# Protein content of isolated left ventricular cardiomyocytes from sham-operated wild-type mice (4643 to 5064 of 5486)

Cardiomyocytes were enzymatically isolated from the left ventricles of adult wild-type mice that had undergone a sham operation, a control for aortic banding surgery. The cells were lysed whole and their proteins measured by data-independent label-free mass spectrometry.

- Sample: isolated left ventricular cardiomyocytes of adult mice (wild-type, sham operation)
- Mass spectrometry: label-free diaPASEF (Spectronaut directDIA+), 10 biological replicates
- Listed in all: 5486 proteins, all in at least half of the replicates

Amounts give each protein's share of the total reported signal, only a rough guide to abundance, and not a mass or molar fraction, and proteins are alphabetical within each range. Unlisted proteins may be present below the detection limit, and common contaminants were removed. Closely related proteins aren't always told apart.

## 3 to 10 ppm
gene	description
Aamp	Angio-associated migratory protein
Aasdhppt	L-aminoadipate-semialdehyde dehydrogenase-phosphopantetheinyl transferase
Abcb9	ABC-type oligopeptide transporter ABCB9
Abi3	ABI gene family member 3
Ablim2	Actin-binding LIM protein 2
Abra	Actin-binding Rho-activating protein
Accs	1-aminocyclopropane-1-carboxylate synthase-like protein 1
Ada	Adenosine deaminase
Afg2a	ATPase family gene 2 protein homolog A
Agfg2	Arf-GAP domain and FG repeat-containing protein 2
Aip	AH receptor-interacting protein
Aktip	AKT-interacting protein
Alg12	Dol-P-Man:Man(7)GlcNAc(2)-PP-Dol alpha-1,6-mannosyltransferase
Alkbh3	Alpha-ketoglutarate-dependent dioxygenase alkB homolog 3
Alpk2	Alpha-protein kinase 2
Anapc4	Anaphase-promoting complex subunit 4
Anapc7	Anaphase-promoting complex subunit 7
Ankrd28	Serine/threonine-protein phosphatase 6 regulatory ankyrin repeat subunit A
Anks1a	Ankyrin repeat and SAM domain-containing protein 1A
Ankzf1	tRNA endonuclease ANKZF1
Ano8	Anoctamin-8
Aox1	Aldehyde oxidase 1
Ap3s2	AP-3 complex subunit sigma-2
Arhgap5	Rho GTPase-activating protein 5
Armc6	Armadillo repeat-containing protein 6
Armh3	Armadillo-like helical domain-containing protein 3
Asap2	ArfGAP with SH3 domain, ankyrin repeat and PH domain 2
Ascc3	Activating signal cointegrator 1 complex subunit 3
Ate1	Arginyl-tRNA--protein transferase 1
Atg7	Ubiquitin-like modifier-activating enzyme ATG7
Atp6v1f	V-type proton ATPase subunit F
Atxn2	Ataxin-2
B3galt6	Beta-1,3-galactosyltransferase 6
Bcas3	BCAS3 microtubule associated cell migration factor
Bloc1s4	Biogenesis of lysosome-related organelles complex 1 subunit 4
Bri3	Membrane protein BRI3
Bsdc1	BSD domain-containing protein 1
Btbd1	BTB/POZ domain-containing protein 1
C1qa	Complement C1q subcomponent subunit A
C1qtnf9	Complement C1q and tumor necrosis factor-related protein 9
C1rb/C1ra	Complement C1r-B subcomponent
C2cd2	C2 domain-containing protein 2
Ca3	Carbonic anhydrase 3
Cask	Peripheral plasma membrane protein CASK
Cbr3	Carbonyl reductase [NADPH] 3
Cc2d1b	Coiled-coil and C2 domain-containing protein 1B
Ccdc43	Coiled-coil domain-containing protein 43
Ccs	Copper chaperone for superoxide dismutase
Cd163	Scavenger receptor cysteine-rich type 1 protein M130
Cdc123	Translation initiation factor eIF2 assembly protein
Cdk16	Cyclin-dependent kinase 16
Cdk6	Cyclin-dependent kinase 6
Cdkn1b	Cyclin-dependent kinase inhibitor 1B
Cdkn2aip	CDKN2A-interacting protein
CEFIP	Cardiac-enriched FHL2-interacting protein
Chkb	Choline/ethanolamine kinase
Chmp5	Charged multivesicular body protein 5
Chuk	Inhibitor of nuclear factor kappa-B kinase subunit alpha
Cnot11	CCR4-NOT transcription complex subunit 11
Cnot3	CCR4-NOT transcription complex subunit 3
Cnot7	CCR4-NOT transcription complex subunit 7
Cnst	Consortin
Cog1	Conserved oligomeric Golgi complex subunit 1
Cog2	Conserved oligomeric Golgi complex subunit 2
Col6a5	Collagen alpha-5(VI) chain
Commd1	COMM domain-containing protein 1
Comp	Cartilage oligomeric matrix protein
Cox4i2	Cytochrome c oxidase subunit 4 isoform 2, mitochondrial
Cpsf2	Cleavage and polyadenylation specificity factor subunit 2
Crppa	D-ribitol-5-phosphate cytidylyltransferase
Cryzl1	Quinone oxidoreductase-like protein 1
Ctdp1	RNA polymerase II subunit A C-terminal domain phosphatase
Cttnbp2nl	CTTNBP2 N-terminal-like protein
Cuedc2	CUE domain-containing protein 2
Cyfip2	Cytoplasmic FMR1-interacting protein 2
Cyria	CYFIP-related Rac1 interactor A
Dcaf6	DDB1- and CUL4-associated factor 6
Dctpp1	dCTP pyrophosphatase 1
Ddhd2	Triacylglycerol hydrolase DDHD2
Ddx19b	RNA helicase
Dera	Deoxyribose-phosphate aldolase
Dhrsx	Polyprenol dehydrogenase
Dhx57	Putative ATP-dependent RNA helicase DHX57
Dip2a	Disco-interacting protein 2 homolog A
Dis3	Exosome complex exonuclease RRP44
Dis3l2	DIS3-like exonuclease 2
Dnajc2	DnaJ homolog subfamily C member 2
Dok7	Protein Dok-7
Dtnbp1	Dysbindin
Dtx3l	E3 ubiquitin-protein ligase DTX3L
Dus3l	tRNA-dihydrouridine(47) synthase
Ebna1bp2	Probable rRNA-processing protein EBP2
Ecm1	Extracellular matrix protein 1
Eepd1	Endonuclease/exonuclease/phosphatase family domain-containing protein 1
Eif2b2	Translation initiation factor eIF2B subunit beta
Eif4e2	Eukaryotic translation initiation factor 4E type 2
Elp2	Elongator complex protein 2
Enpp1	Ectonucleotide pyrophosphatase/phosphodiesterase family member 1
Epb41l1	Band 4.1-like protein 1
Epm2a	Laforin
Epm2aip1	EPM2A-interacting protein 1
Epn1	Epsin-1
Epn2	Epsin-2
Erg	Transcriptional regulator ERG
Evl	Ena/VASP-like protein
Exoc6b	Exocyst complex component 6B
Exosc6	Exosome complex component MTR3
Fam114a1	Protein Noxp20
Fam177a1	Protein FAM177A1
Fbxo7	F-box only protein 7
Fbxw11	F-box/WD repeat-containing protein 11
Fdps	Farnesyl pyrophosphate synthase
Fgd5	FYVE, RhoGEF and PH domain-containing protein 5
Fhip1a	FHF complex subunit HOOK-interacting protein 1A
Fig4	Polyphosphoinositide phosphatase
Fip1l1	Pre-mRNA 3'-end-processing factor FIP1
Fsd1l	FSD1-like protein
Fto	Alpha-ketoglutarate-dependent dioxygenase FTO
Fubp3	Far upstream element (FUSE) binding protein 3
Fut8	Alpha-(1,6)-fucosyltransferase
Galns	N-acetylgalactosamine-6-sulfatase
Galt	Galactose-1-phosphate uridylyltransferase
Gck	Hexokinase-4
Gimap8	GTPase IMAP family member 8
Gipc1	PDZ domain-containing protein GIPC1
Golga5	Golgin subfamily A member 5
Golim4	Golgi integral membrane protein 4
Gp1bb	Platelet glycoprotein Ib beta chain
Gpr107	Protein GPR107
Grpel2	GrpE protein homolog 2, mitochondrial
Gsta2	Glutathione S-transferase A2
Gtf2f1	General transcription factor IIF subunit 1
Gtpbp3	5-taurinomethyluridine-[tRNA] synthase subunit GTPB3, mitochondrial
Hcls1	Hematopoietic lineage cell-specific protein
Hdac10	Polyamine deacetylase HDAC10
Hdac6	Protein deacetylase HDAC6
Heatr1	HEAT repeat-containing protein 1
Heatr3	HEAT repeat-containing protein 3
Heatr5a	HEAT repeat-containing protein 5A
Heatr6	HEAT repeat-containing protein 6
Hectd4	HECT domain E3 ubiquitin protein ligase 4
Hikeshi	Protein Hikeshi
Hip1r	Huntingtin-interacting protein 1-related protein
Hspa14	Heat shock 70 kDa protein 14
Htatsf1	17S U2 SnRNP complex component HTATSF1
Hypk	Huntingtin-interacting protein K
Igbp1	Immunoglobulin-binding protein 1
Igf1r	Insulin-like growth factor 1 receptor
Igf2bp2	Insulin-like growth factor 2 mRNA-binding protein 2
Igkv12-44	Immunoglobulin kappa variable 12-44
Igkv6-32	Immunoglobulin kappa variable 6-32
Ikbip	Inhibitor of nuclear factor kappa-B kinase-interacting protein
Ikbkb	IkappaB kinase
Impact	Protein IMPACT
Inmt	Indolethylamine N-methyltransferase
Inpp4b	Type II inositol 3,4-bisphosphate 4-phosphatase
Inpp5d	Phosphatidylinositol 3,4,5-trisphosphate 5-phosphatase 1
Inpp5j	Phosphatidylinositol 4,5-bisphosphate 5-phosphatase A
Ints4	Integrator complex subunit 4
Ipo11	Importin-11
Ipo4	Importin-4
Irak1	Interleukin-1 receptor-associated kinase 1
Itgb1bp2	Integrin beta-1-binding protein 2
Itih5	Inter-alpha-trypsin inhibitor heavy chain H5
Itpkb	Kinase
Itsn1	Intersectin-1
Jcad	Junctional cadherin 5-associated protein
Jmjd7	Bifunctional peptidase and (3S)-lysyl hydroxylase Jmjd7
Kdm1a	Lysine-specific histone demethylase 1A
Kdm3b	Lysine-specific demethylase 3B
Kiaa2013	Uncharacterized protein KIAA2013
Kif21a	Kinesin-like protein KIF21A
Klc4	Kinesin light chain 4
Klhl22	Kelch-like protein 22
Lamtor1	Ragulator complex protein LAMTOR1
Larp4b	La-related protein 4B
Ldlrap1	Low density lipoprotein receptor adapter protein 1
Lgmn	Legumain
Lpar1	Lysophosphatidic acid receptor 1
Lrrc14b	Leucine-rich repeat-containing protein 14B
Lrrfip1	Leucine-rich repeat flightless-interacting protein 1
Lrrn4	Leucine-rich repeat neuronal protein 4
Maea	E3 ubiquitin-protein transferase MAEA
Maged1	Melanoma-associated antigen D1
Map2k6	Dual specificity mitogen-activated protein kinase kinase 6
Map3k4	Mitogen-activated protein kinase kinase kinase 4
Map3k5	Mitogen-activated protein kinase kinase kinase 5
Marcksl1	MARCKS-related protein
Mast2	Microtubule-associated serine/threonine-protein kinase 2
Mbd1	Methyl-CpG-binding domain protein 1
Mcm3	DNA replication licensing factor MCM3
Mcm5	DNA replication licensing factor MCM5
Mcmbp	Mini-chromosome maintenance complex-binding protein
Mcpt4	Mast cell protease 4
Meak7	MTOR-associated protein MEAK7
Mettl13	eEF1A lysine and N-terminal methyltransferase
Mettl26	Methyltransferase-like 26
Mfsd6	Major facilitator superfamily domain-containing protein 6
Mgrn1	E3 ubiquitin-protein ligase MGRN1
Mical3	[F-actin]-monooxygenase MICAL3
Mief1	Mitochondrial dynamics protein MID51
Mif4gd	MIF4G domain-containing protein
Mindy2	Ubiquitin carboxyl-terminal hydrolase MINDY-2
Mknk1	MAP kinase-interacting serine/threonine kinase 1
Mocs2	Molybdopterin synthase sulfur carrier subunit
Mov10	Putative helicase MOV-10
Mroh1	Maestro heat-like repeat-containing protein family member 1
Mt1	Metallothionein-1
Mt2	Metallothionein-2
Mtfr1l	Mitochondrial fission regulator 1-like
Mthfd1l	Monofunctional C1-tetrahydrofolate synthase, mitochondrial
Mtpn	Myotrophin
Mtr	Methionine synthase
Mxra7	Matrix-remodeling-associated protein 7
Naa10	N-alpha-acetyltransferase 10
Nasp	Nuclear autoantigenic sperm protein
Nat10	RNA cytidine acetyltransferase
Nbea	Neurobeachin
Ncdn	Neurochondrin
Nckipsd	NCK-interacting protein with SH3 domain
Nedd1	Protein NEDD1
Nf1	Neurofibromin
Nherf1	Na(+)/H(+) exchange regulatory cofactor NHE-RF1
Nifk	MKI67 FHA domain-interacting nucleolar phosphoprotein
Nle1	Notchless protein homolog 1
Noc2l	Nucleolar complex protein 2 homolog
Nrbp2	Nuclear receptor-binding protein 2
Nt5c3b	7-methylguanosine phosphate-specific 5'-nucleotidase
Ntan1	Protein N-terminal asparagine amidohydrolase
Nudt14	Uridine diphosphate glucose pyrophosphatase NUDT14
Nufip2	FMR1-interacting protein NUFIP2
Osbpl3	Oxysterol-binding protein-related protein 3
Oxr1	Oxidation resistance protein 1
Pacs2	Phosphofurin acidic cluster sorting protein 2
Paf1	RNA polymerase II-associated factor 1 homolog
Pank1	Pantothenate kinase 1
Paox	Peroxisomal N(1)-acetyl-spermine/spermidine oxidase
Parg	Poly(ADP-ribose) glycohydrolase
Pcbp4	Poly(rC)-binding protein 4
Pcdh7	Protocadherin 7
Pcid2	PCI domain-containing protein 2
Pdcd11	Protein RRP5 homolog
Pdlim4	PDZ and LIM domain protein 4
Pdpk1	3-phosphoinositide-dependent protein kinase 1
Pdss1	All trans-polyprenyl-diphosphate synthase PDSS1
Pex6	Peroxisomal ATPase PEX6
Phactr4	Phosphatase and actin regulator 4
Phgdh	D-3-phosphoglycerate dehydrogenase
Phkg1	Phosphorylase b kinase gamma catalytic chain, skeletal muscle/heart isoform
Phyhd1	Phytanoyl-CoA dioxygenase domain-containing protein 1
Pik3ca	Phosphatidylinositol 4,5-bisphosphate 3-kinase catalytic subunit alpha isoform
Pja2	E3 ubiquitin-protein ligase Praja-2
Pkig	cAMP-dependent protein kinase inhibitor gamma
Pla2g4a	Cytosolic phospholipase A2
Plek	Pleckstrin
Pnpla2	Patatin-like phospholipase domain-containing protein 2
Polr2m	Polymerase (RNA) II (DNA directed) polypeptide M
Pomt1	Protein O-mannosyl-transferase 1
Ppfibp2	Liprin-beta-2
Ppil2	RING-type E3 ubiquitin-protein ligase PPIL2
Ppl	Periplakin
Ppp1r37	Protein phosphatase 1 regulatory subunit 37
Ppp1r3d	Protein phosphatase 1 regulatory subunit
Ppp1r9b	Neurabin-2
Ppp2r3a	Protein phosphatase 2, regulatory subunit B'', alpha
Ppp3cc	Serine/threonine-protein phosphatase 2B catalytic subunit gamma isoform
Ppp4r1	Serine/threonine-protein phosphatase 4 regulatory subunit 1
Ppp4r2	Serine/threonine-protein phosphatase 4 regulatory subunit 2
Ppp4r3a/Ppp4r3b	Serine/threonine-protein phosphatase 4 regulatory subunit 3A
Ppp6r2	Serine/threonine-protein phosphatase 6 regulatory subunit 2
Prkag2	5'-AMP-activated protein kinase subunit gamma-2
Prkce	Protein kinase C epsilon type
Prmt3	Protein arginine N-methyltransferase 3
Prmt9	Protein arginine N-methyltransferase 9
Prob1	Proline rich basic protein 1
Prps2	Ribose-phosphate pyrophosphokinase 2
Prrc2c	Protein PRRC2C
Psmg1	Proteasome assembly chaperone 1
Psmg2	Proteasome assembly chaperone 2
Psmg3	Proteasome assembly chaperone 3
Psph	Phosphoserine phosphatase
Ptbp2	Polypyrimidine tract-binding protein 2
Ptprc	Receptor-type tyrosine-protein phosphatase C
Pum3	Pumilio homolog 3
Pym1	Partner of Y14 and mago
Q6PIU9	Uncharacterized protein FLJ45252 homolog
Rab2b	Ras-related protein Rab-2B
Rab4a	Ras-related protein Rab-4A
Rabgef1	Rab5 GDP/GTP exchange factor
Rabl6	Rab-like protein 6
Rai14	Ankycorbin
Ranbp10	Ran-binding protein 10
Rasal2	RAS protein activator like 2
Rbm12	RNA-binding protein 12
Rbm15	RNA-binding protein 15
Rbm17	Splicing factor 45
Rbm20	RNA-binding protein 20
Rbm4/Rbm4b	RNA-binding protein 4
Rbms2	RNA-binding motif, single-stranded-interacting protein 2
Rbms3/Rbms1	RNA-binding motif, single-stranded-interacting protein 3
Rbpms	RNA-binding protein with multiple splicing
Rcn2	Reticulocalbin-2
Rel	Proto-oncogene c-Rel
Retreg1	Reticulophagy regulator 1
Rgs10	Regulator of G-protein signaling 10
Rilpl1	RILP-like protein 1
Rimoc1	RAB7A-interacting MON1-CCZ1 complex subunit 1
Rin3	Ras and Rab interactor 3
Ring1	E3 ubiquitin-protein ligase RING1
Rnf114	E3 ubiquitin-protein ligase RNF114
Rnf121	E3 ubiquitin ligase Rnf121
Rnmt	mRNA cap guanine-N(7) methyltransferase
Rpp25l	Ribonuclease P protein subunit p25-like protein
Rps6ka1	Ribosomal protein S6 kinase alpha-1
Rrm1	Ribonucleoside-diphosphate reductase large subunit
Rtf1	RNA polymerase-associated protein RTF1 homolog
Rufy3	Protein RUFY3
Rwdd4	RWD domain-containing protein 4
Ryr3	Ryanodine receptor 3
Samd4a	Protein Smaug homolog 1
Samd9l	Sterile alpha motif domain-containing protein 9-like
Sart1	U4/U6.U5 tri-snRNP-associated protein 1
Sbf2	Myotubularin-related protein 13
Scn8a	Sodium channel protein type 8 subunit alpha
Scrib	Protein scribble homolog
Sdsl	Serine dehydratase-like
Sec16a	Protein transport protein Sec16A
Sergef	Secretion-regulating guanine nucleotide exchange factor
Sesn1	Sestrin-1
Sh2b1	SH2B adapter protein 1
Sh3pxd2a	SH3 and PX domain-containing protein 2A
Slain2	SLAIN motif-containing protein 2
Slc35e1	Solute carrier family 35 member E1
Slc38a2	Sodium-coupled neutral amino acid symporter 2
Slc50a1	Sugar transporter SWEET1
Smarcd2	SWI/SNF-related matrix-associated actin-dependent regulator of chromatin subfamily D member 2
Smtn	Smoothelin
Snap47	Synaptosomal-associated protein 47
Snupn	Snurportin-1
Snw1	SNW domain-containing protein 1
Spag7	Sperm-associated antigen 7
Spg21	Maspardin
Sqstm1	Sequestosome-1
Src	Proto-oncogene tyrosine-protein kinase Src
Srr	Serine racemase
Srsf9	Serine/arginine-rich splicing factor 9
Stag2	Cohesin subunit SA-2
Stambp	STAM-binding protein
Stard10	START domain-containing protein 10
Stk26	Serine/threonine-protein kinase 26
Stk38l	Serine/threonine-protein kinase 38-like
Stradb	STE20-related kinase adapter protein beta
Stx16	Syntaxin-16
Stx2	Syntaxin-2
Stx6	Syntaxin-6
Synm	Synemin
Szrd1	SUZ RNA-binding domain-containing
Tab1	TGF-beta-activated kinase 1 and MAP3K7-binding protein 1
Taf15	TAF15 RNA polymerase II, TATA box binding protein (TBP)-associated factor
Tbc1d1	TBC1 domain family member 1
Tbc1d10b	TBC1 domain family member 10B
Tbcc	Tubulin-specific chaperone C
Tbcd	Tubulin-specific chaperone D
Tbcel	Tubulin-specific chaperone cofactor E-like protein
Tbx20	T-box transcription factor TBX20
Tbxas1	Thromboxane-A synthase
Tcea3	Transcription elongation factor A protein 3
Tcf25	Ribosome quality control complex subunit TCF25
Tcof1	Treacle protein
Tdrkh	Tudor and KH domain-containing protein
Tex2	Testis-expressed protein 2
Tfcp2	Alpha-globin transcription factor CP2
Thnsl2	Threonine synthase-like 2
Thoc5	THO complex subunit 5 homolog
Tia1	Cytotoxic granule associated RNA binding protein TIA1
Tmem120a	Transmembrane protein 120A
Tmem245	Transmembrane protein 245
Tnfaip8	Tumor necrosis factor, alpha-induced protein 8
Tnpo2	Transportin-2
Toe1	Target of EGR1 protein 1
Tom1l1	TOM1-like protein 1
Top2a	DNA topoisomerase 2-alpha
Tpd52	Tumor protein D52
Trim16	Tripartite motif-containing protein 16
Trim47	E3 ubiquitin-protein ligase TRIM47
Tsc1	Hamartin
Tsc22d1	TSC22 domain family protein 1
Ttc1	Tetratricopeptide repeat protein 1
Ube2b	Ubiquitin-conjugating enzyme E2 B
Ubqln2	Ubiquilin-2
Ubqln4	Ubiquilin-4
Uevld	Ubiquitin-conjugating enzyme E2 variant 3
Ugt1a7	UDP-glucuronosyltransferase 1A7
Ulk3	Serine/threonine-protein kinase ULK3
Uprt	Uracil phosphoribosyltransferase homolog
Uros	Uroporphyrinogen-III synthase
Ushbp1	Harmonin-binding protein USHBP1
Usp13	Ubiquitin carboxyl-terminal hydrolase 13
Usp25	Ubiquitin carboxyl-terminal hydrolase 25
Usp8	Ubiquitin carboxyl-terminal hydrolase 8
Uvrag	UV radiation resistance-associated protein
Vezt	Vezatin
Vps41	Vacuolar protein sorting-associated protein 41 homolog
Vps4b	Vacuolar protein sorting-associated protein 4B
Vps8	Vacuolar protein sorting-associated protein 8 homolog
Wdr11	WD repeat-containing protein 11
Wdr12	Ribosome biogenesis protein WDR12
Wdr47	WD repeat-containing protein 47
Wdr75	WD repeat-containing protein 75
Wdr91	WD repeat-containing protein 91
Wdsub1	WD repeat, SAM and U-box domain-containing protein 1
Wwox	WW domain-containing oxidoreductase
Xrcc5	X-ray repair cross-complementing protein 5
Xrcc6	X-ray repair cross-complementing protein 6
Xrn2	5'-3' exoribonuclease 2
Zbtb8os	Protein archease
Zer1	Protein zer-1 homolog
Znf326	DBIRD complex subunit ZNF326
Znf638	Zinc finger protein 638
Zpr1	Zinc finger protein ZPR1
Zswim8	Zinc finger SWIM domain-containing protein 8
Zw10	Centromere/kinetochore protein zw10 homolog